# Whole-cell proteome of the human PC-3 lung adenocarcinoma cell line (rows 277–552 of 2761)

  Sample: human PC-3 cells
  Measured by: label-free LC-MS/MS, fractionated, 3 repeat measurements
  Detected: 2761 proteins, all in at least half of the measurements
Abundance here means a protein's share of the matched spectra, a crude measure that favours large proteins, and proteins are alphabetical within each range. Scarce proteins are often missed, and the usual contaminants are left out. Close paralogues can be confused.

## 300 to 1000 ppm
  ATP-binding cassette sub-family E member 1 (ABCE1)
  Complex I assembly factor ACAD9, mitochondrial (ACAD9)
  Actin-related protein 2 (ACTR2)
  Alpha-adducin (ADD1)
  Agrin (AGRN)
  Apoptosis-inducing factor 1, mitochondrial (AIFM1)
  A-kinase anchor protein 12 (AKAP12)
  CD166 antigen (ALCAM)
  Aldehyde dehydrogenase family 16 member A1 (ALDH16A1)
  Ankyrin-3 (ANK3)
  Ankyrin repeat domain-containing protein 17 (ANKRD17)
  Acidic leucine-rich nuclear phosphoprotein 32 family member A (ANP32A)
  AP-1 complex subunit gamma-1 (AP1G1)
  AP-2 complex subunit alpha-2 (AP2A2)
  AP-2 complex subunit mu (AP2M1)
  AP-3 complex subunit beta-1 (AP3B1)
  Acylamino-acid-releasing enzyme (APEH)
  DNA repair nuclease/redox regulator APEX1 (APEX1)
  Amyloid beta precursor like protein 2 (APLP2)
  Adipocyte plasma membrane-associated protein (APMAP)
  PRA1 family protein 3 (ARL6IP5)
  Asparagine synthetase [glutamine-hydrolyzing] (ASNS)
  ATPase family AAA domain-containing protein 3A (ATAD3A)
  Plasma membrane calcium-transporting ATPase 4 (ATP2B4)
  V-type proton ATPase subunit B, kidney isoform (ATP6V1B1)
  V-type proton ATPase subunit C 1 (ATP6V1C1)
  Large proline-rich protein BAG6 (BAG6)
  Dual E2 ubiquitin-conjugating enzyme/E3 ubiquitin-protein ligase BIRC6 (BIRC6)
  Flavin reductase (NADPH) (BLVRB)
  Calcyclin-binding protein (CACYBP)
  Caldesmon (CALD1)
  Calpain small subunit 1 (CAPNS1)
  Caprin-1 (CAPRIN1)
  Cysteine--tRNA ligase, cytoplasmic (CARS1)
  Cell cycle and apoptosis regulator protein 2 (CCAR2)
  PAT complex subunit CCDC47 (CCDC47)
  Coiled-coil domain-containing protein 6 (CCDC6)
  CD2-associated protein (CD2AP)
  CDKN2A-interacting protein (CDKN2AIP)
  Cingulin (CGN)
  Cytoskeleton-associated protein 5 (CKAP5)
  Claudin-6 (CLDN6)
  Chloride intracellular channel protein 1 (CLIC1)
  Cytosolic non-specific dipeptidase (CNDP2)
  Calponin-3 (CNN3)
  CCR4-NOT transcription complex subunit 1 (CNOT1)
  Catechol O-methyltransferase (COMT)
  Coronin-1B (CORO1B)
  Crk-like protein (CRKL)
  Citrate synthase, mitochondrial (CS)
  Catenin delta-1 (CTNND1)
  Cathepsin D (CTSD)
  NADH-cytochrome b5 reductase 1 (CYB5R1)
  Cytoplasmic FMR1-interacting protein 1 (CYFIP1)
  Cytochrome P450 2S1 (CYP2S1)
  Aspartate--tRNA ligase, cytoplasmic (DARS1)
  Drebrin (DBN1)
  Dynactin subunit 1 (DCTN1)
  ATP-dependent RNA helicase DDX1 (DDX1)
  Probable ATP-dependent RNA helicase DDX17 (DDX17)
  Nucleolar RNA helicase 2 (DDX21)
  ATP-dependent RNA helicase DHX15 (DHX15)
  ATP-dependent RNA helicase DHX30 (DHX30)
  Protein diaphanous homolog 1 (DIAPH1)
  Death-inducer obliterator 1 (DIDO1)
  Dihydrolipoyllysine-residue acetyltransferase component of pyruvate dehydrogenase complex, mitochondrial (DLAT)
  Dihydrolipoyl dehydrogenase, mitochondrial (DLD)
  DnaJ homolog subfamily B member 11 (DNAJB11)
  DnaJ homolog subfamily C member 13 (DNAJC13)
  Dynamin-2 (DNM2)
  Dipeptidyl peptidase 3 (DPP3)
  Delta(3,5)-Delta(2,4)-dienoyl-CoA isomerase, mitochondrial (ECH1)
  Proteasome adapter and scaffold protein ECM29 (ECPAS)
  Epidermal growth factor receptor (EGFR)
  Eukaryotic translation initiation factor 2A (EIF2A)
  Eukaryotic translation initiation factor 2 subunit 1 (EIF2S1)
  Eukaryotic translation initiation factor 3 subunit B (EIF3B)
  Eukaryotic translation initiation factor 3 subunit C (EIF3C)
  Eukaryotic translation initiation factor 4B (EIF4B)
  Eukaryotic translation initiation factor 4 gamma 2 (EIF4G2)
  Eukaryotic translation initiation factor 5B (EIF5B)
  Epidermal growth factor receptor kinase substrate 8-like protein 2 (EPS8L2)
  Endoplasmic reticulum aminopeptidase 1 (ERAP1)
  ERO1-like protein alpha (ERO1A)
  Endoplasmic reticulum resident protein 29 (ERP29)
  Phenylalanine--tRNA ligase beta subunit (FARSB)
  rRNA 2'-O-methyltransferase fibrillarin (FBL)
  Fumarate hydratase, mitochondrial (FH)
  Fibronectin (FN1)
  FRAS1-related extracellular matrix protein 2 (FREM2)
  Far upstream element-binding protein 3 (FUBP3)
  RNA-binding protein FXR1 (FXR1)
  Ras GTPase-activating protein-binding protein 1 (G3BP1)
  Gigaxonin (GAN)
  Trifunctional purine biosynthetic protein adenosine-3 (GART)
  Golgi-specific brefeldin A-resistance guanine nucleotide exchange factor 1 (GBF1)
  Elongation factor G, mitochondrial (GFM1)
  Beta-galactosidase (GLB1)
  Glutaminase kidney isoform, mitochondrial (GLS)
  Glutamate dehydrogenase 1, mitochondrial (GLUD1)
  Golgi integral membrane protein 4 (GOLIM4)
  Aspartate aminotransferase, mitochondrial (GOT2)
  Gelsolin (GSN)
  Glycogen [starch] synthase, muscle (GYS1)
  Host cell factor 1 (HCFC1)
  Hepatoma-derived growth factor (HDGF)
  Signal peptide peptidase (HM13)
  Heterogeneous nuclear ribonucleoprotein A1 (HNRNPA1)
  Heterogeneous nuclear ribonucleoprotein A3 (HNRNPA3)
  Heterogeneous nuclear ribonucleoprotein D0 (HNRNPD)
  Heterogeneous nuclear ribonucleoprotein F (HNRNPF)
  Heterogeneous nuclear ribonucleoprotein H3 (HNRNPH3)
  Heterogeneous nuclear ribonucleoprotein R (HNRNPR)
  Heterogeneous nuclear ribonucleoprotein U-like protein 1 (HNRNPUL1)
  Heterogeneous nuclear ribonucleoprotein U-like protein 2 (HNRNPUL2)
  3-hydroxyacyl-CoA dehydrogenase type-2 (HSD17B10)
  Very-long-chain 3-oxoacyl-CoA reductase (HSD17B12)
  Peroxisomal multifunctional enzyme type 2 (HSD17B4)
  Heat shock 70 kDa protein 4L (HSPA4L)
  Heat shock protein beta-1 (HSPB1)
  Heat shock protein 105 kDa (HSPH1)
  17S U2 SnRNP complex component HTATSF1 (HTATSF1)
  Insulin-degrading enzyme (IDE)
  Interleukin enhancer-binding factor 2 (ILF2)
  Inosine-5'-monophosphate dehydrogenase 2 (IMPDH2)
  Importin-5 (IPO5)
  Importin-7 (IPO7)
  Importin-9 (IPO9)
  Integrin beta-1 (ITGB1)
  Lysine--tRNA ligase (KARS1)
  KH domain-containing, RNA-binding, signal transduction-associated protein 1 (KHDRBS1)
  Laminin subunit beta-3 (LAMB3)
  Laminin subunit gamma-1 (LAMC1)
  LIM and SH3 domain protein 1 (LASP1)
  Mitochondrial proton/calcium exchanger protein (LETM1)
  Galectin-3 (LGALS3)
  Protein ERGIC-53 (LMAN1)
  Lamin-B2 (LMNB2)
  Leucine-rich repeat-containing protein 47 (LRRC47)
  Melanoma-associated antigen D2 (MAGED2)
  Myristoylated alanine-rich C-kinase substrate (MARCKS)
  DNA replication licensing factor MCM5 (MCM5)
  Transport and Golgi organization protein 1 homolog (MIA3)
  Proliferation marker protein Ki-67 (MKI67)
  DNA mismatch repair protein Msh2 (MSH2)
  DNA mismatch repair protein Msh6 (MSH6)
  Myb-binding protein 1A (MYBBP1A)
  Unconventional myosin-VI (MYO6)
  Asparagine--tRNA ligase, cytoplasmic (NARS1)
  Protein Niban 2 (NIBAN2)
  BOS complex subunit NOMO2 (NOMO2)
  Nucleolar protein 56 (NOP56)
  Vesicle-fusing ATPase (NSF)
  NSFL1 cofactor p47 (NSFL1C)
  RNA cytosine C(5)-methyltransferase NSUN2 (NSUN2)
  Cytosolic purine 5'-nucleotidase (NT5C2)
  Nucleobindin-1 (NUCB1)
  Nuclear pore complex protein Nup155 (NUP155)
  Nuclear pore complex protein Nup205 (NUP205)
  Ornithine aminotransferase, mitochondrial (OAT)
  2-oxoglutarate dehydrogenase complex component E1 (OGDH)
  Dynamin-like GTPase OPA1, mitochondrial (OPA1)
  Prolyl 4-hydroxylase subunit alpha-1 (P4HA1)
  Proliferation-associated protein 2G4 (PA2G4)
  Pericentriolar material 1 protein (PCM1)
  Proliferating cell nuclear antigen (PCNA)
  Prenylcysteine oxidase 1 (PCYOX1)
  Programmed cell death 6-interacting protein (PDCD6IP)
  ATP-dependent 6-phosphofructokinase, liver type (PFKL)
  Profilin-1 (PFN1)
  Phosphoglycerate mutase 1 (PGAM1)
  Prohibitin 1 (PHB1)
  Prohibitin-2 (PHB2)
  D-3-phosphoglycerate dehydrogenase (PHGDH)
  Phosphatidylinositol-binding clathrin assembly protein (PICALM)
  Serine/threonine-protein kinase N2 (PKN2)
  Plakophilin-3 (PKP3)
  Purine nucleoside phosphorylase (PNP)
  Polyribonucleotide nucleotidyltransferase 1, mitochondrial (PNPT1)
  Protein O-glucosyltransferase 3 (POGLUT3)
  NADPH--cytochrome P450 reductase (POR)
  Inorganic pyrophosphatase (PPA1)
  Peptidyl-prolyl cis-trans isomerase A (PPIA)
  Peptidyl-prolyl cis-trans isomerase B (PPIB)
  Protein phosphatase 1G (PPM1G)
  Serine/threonine-protein phosphatase PP1-alpha catalytic subunit (PPP1CA)
  Pre-mRNA-processing-splicing factor 8 (PRPF8)
  Protein PRRC2A (PRRC2A)
  26S proteasome regulatory subunit 4 (PSMC1)
  26S proteasome regulatory subunit 10B (PSMC6)
  26S proteasome non-ATPase regulatory subunit 11 (PSMD11)
  Paraspeckle component 1 (PSPC1)
  Poly(U)-binding-splicing factor PUF60 (PUF60)
  Paxillin (PXN)
  Ras-related protein Rab-10 (RAB10)
  Ras-related protein Rab-11B (RAB11B)
  Ras-related protein Rab-7a (RAB7A)
  Small ribosomal subunit protein RACK1 (RACK1)
  UV excision repair protein RAD23 homolog B (RAD23B)
  Ran GTPase-activating protein 1 (RANGAP1)
  RNA-binding protein 14 (RBM14)
  RNA-binding protein 39 (RBM39)
  RNA-binding motif protein, X chromosome (RBMX)
  Protein RCC2 (RCC2)
  Reticulocalbin-1 (RCN1)
  Radixin (RDX)
  Aminopeptidase B (RNPEP)
  Replication protein A 70 kDa DNA-binding subunit (RPA1)
  Large ribosomal subunit protein eL15 (RPL15)
  Large ribosomal subunit protein uL18 (RPL5)
  Large ribosomal subunit protein eL6 (RPL6)
  Large ribosomal subunit protein uL10 (RPLP0)
  Small ribosomal subunit protein uS5 (RPS2)
  Small ribosomal subunit protein eS1 (RPS3A)
  Small ribosomal subunit protein eS7 (RPS7)
  Reticulon-3 (RTN3)
  RuvB-like 1 (RUVBL1)
  Protein S100-A6 (S100A6)
  Serine--tRNA ligase, cytoplasmic (SARS1)
  Stearoyl-CoA desaturase (SCD)
  Protein scribble homolog (SCRIB)
  Protein transport protein Sec16A (SEC16A)
  Protein transport protein Sec23B (SEC23B)
  Protein transport protein Sec24C (SEC24C)
  Protein transport protein Sec31A (SEC31A)
  SERPINE1 mRNA-binding protein 1 (SERBP1)
  Serpin H1 (SERPINH1)
  Splicing factor 3A subunit 1 (SF3A1)
  Splicing factor 3B subunit 2 (SF3B2)
  Serine hydroxymethyltransferase, mitochondrial (SHMT2)
  Mitochondrial 2-oxoglutarate/malate carrier protein (SLC25A11)
  Electrogenic aspartate/glutamate antiporter SLC25A12, mitochondrial (SLC25A12)
  Solute carrier family 25 member 3 (SLC25A3)
  Solute carrier family 2, facilitated glucose transporter member 1 (SLC2A1)
  Large neutral amino acids transporter small subunit 1 (SLC7A5)
  STE20-like serine/threonine-protein kinase (SLK)
  Structural maintenance of chromosomes protein 3 (SMC3)
  Sorting nexin-2 (SNX2)
  Protein SON (SON)
  C-Jun-amino-terminal kinase-interacting protein 4 (SPAG9)
  Serine/arginine-rich splicing factor 1 (SRSF1)
  Dolichyl-diphosphooligosaccharide--protein glycosyltransferase subunit STT3A (STT3A)
  Syntaxin-binding protein 2 (STXBP2)
  SUN domain-containing protein 2 (SUN2)
  Surfeit locus protein 4 (SURF4)
  Supervillin (SVIL)
  Switch-associated protein 70 (SWAP70)
  TATA-binding protein-associated factor 2N (TAF15)
  Treacle protein (TCOF1)
  Very-long-chain enoyl-CoA reductase (TECR)
  Tight junction protein 2 (TJP2)
  Transmembrane protein 205 (TMEM205)
  DNA topoisomerase 2-beta (TOP2B)
  TP53-binding protein 1 (TP53BP1)
  Tripartite motif-containing protein 16 (TRIM16)
  Cdc42-interacting protein 4 (TRIP10)
  Thyroid receptor-interacting protein 11 (TRIP11)
  Thioredoxin reductase 1, cytoplasmic (TXNRD1)
  SUMO-activating enzyme subunit 2 (UBA2)
  Ubiquitin-associated protein 2-like (UBAP2L)
  Ubiquilin-1 (UBQLN1)
  Regulator of nonsense transcripts 1 (UPF1)
  Cytochrome b-c1 complex subunit 2, mitochondrial (UQCRC2)
  General vesicular transport factor p115 (USO1)
  Valine--tRNA ligase (VARS1)
  Non-selective voltage-gated ion channel VDAC2 (VDAC2)
  Intermembrane lipid transfer protein VPS13C (VPS13C)
  Tryptophan--tRNA ligase, cytoplasmic (WARS1)
  Xaa-Pro aminopeptidase 1 (XPNPEP1)
  Exportin-5 (XPO5)
  Exportin-T (XPOT)
  Transcriptional coactivator YAP1 (YAP1)
  Y-box-binding protein 1 (YBX1)
  YTH domain-containing family protein 3 (YTHDF3)
  14-3-3 protein beta/alpha (YWHAB)
  14-3-3 protein theta (YWHAQ)